## Metabolite changes in human HT1080 cells after 2 h of the GPX4 inhibitor ML210

ML210 is a GPX4 inhibitor that acts as a prodrug: inside cells it is converted into a reactive form that binds the enzyme's active site. GPX4 removes lipid hydroperoxides, and losing its activity triggers ferroptosis. HT1080 fibrosarcoma cells received 10 µM ML210 or DMSO for 2 hours, and polar metabolites were measured by reversed-phase LC-MS in negative mode.

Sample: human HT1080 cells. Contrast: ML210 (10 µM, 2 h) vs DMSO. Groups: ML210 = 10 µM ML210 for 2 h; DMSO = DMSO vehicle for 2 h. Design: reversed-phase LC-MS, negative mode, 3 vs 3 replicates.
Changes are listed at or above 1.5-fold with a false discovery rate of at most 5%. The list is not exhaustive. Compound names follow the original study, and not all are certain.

Of 71 compounds compared, 5 were higher and 7 lower in “ML210” than in “DMSO”.

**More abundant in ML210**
{"compound": "Inosine", "fold": "3.4x", "q": "1e-05"}
{"compound": "Guanosine", "fold": "2.6x", "q": 0.0007}
{"compound": "Uridine", "fold": "2.2x", "q": 0.007}
{"compound": "Acetyl-CoA", "fold": "1.7x", "q": 0.02}
{"compound": "Pyruvic acid", "fold": "1.5x", "q": 0.03}

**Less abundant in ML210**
{"name": "FGAR", "fold": "2.4x", "q": "9e-05"}
{"name": "Glycerol 3-phosphate", "fold": "2.3x", "q": 0.0007}
{"name": "N-Carbamoylaspartic acid", "fold": "2.3x", "q": 0.006}
{"name": "FMN", "fold": "1.7x", "q": 0.008}
{"name": "Fructose 1,6-bisphosphate", "fold": "1.5x", "q": 0.02}
{"name": "Octulose bisphosphate", "fold": "1.5x", "q": 0.03}
{"name": "UTP", "fold": "1.5x", "q": 0.005}

Inosine, guanosine and uridine increase. Glycerol 3-phosphate and the nucleotide-synthesis intermediates FGAR and N-carbamoylaspartate decrease. The shifts are smaller than with the other two inhibitors, which may reflect the time needed for this prodrug to be activated within 2 hours.